**TCA cycle metabolites and amino acids in cultured mouse cortical astrocytes given 50 µM glutamate**

Primary cortical astrocytes from mouse were cultured, switched overnight to a different medium, and then incubated for one hour outside a CO2 incubator in base medium with glucose, pyruvate, glutamine and 50 µM glutamate before the cells were scraped into cold methanol. Astrocytes take up synaptic glutamate and convert it to glutamine through glutamine synthetase, the glutamate–glutamine cycle that supports neurotransmission. A targeted GC-MS panel measured TCA cycle intermediates, lactate and the related amino acids.

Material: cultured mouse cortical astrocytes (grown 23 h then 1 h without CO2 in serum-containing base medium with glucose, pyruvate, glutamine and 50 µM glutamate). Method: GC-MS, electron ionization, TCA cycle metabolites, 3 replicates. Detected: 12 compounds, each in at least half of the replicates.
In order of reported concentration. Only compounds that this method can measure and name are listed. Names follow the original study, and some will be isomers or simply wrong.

  Glutamine
  Glutamic acid
  Lactic acid
  Aspartic acid
  Citric acid
  Malic acid
  2-Oxoglutaric acid
  Fumaric acid
  Succinic acid
  2-Hydroxyglutaric acid
  Isocitric acid
  cis-Aconitic acid

Glutamine and glutamate dominate the cell extract, consistent with the large amino acid pools that astrocytes hold for glutamate–glutamine cycling. Aspartate and citrate are also prominent, while the other TCA intermediates (malate, 2-oxoglutarate, fumarate, succinate, isocitrate, cis-aconitate) are present at much lower levels. The panel is targeted, so it covers only a small set of central carbon metabolites.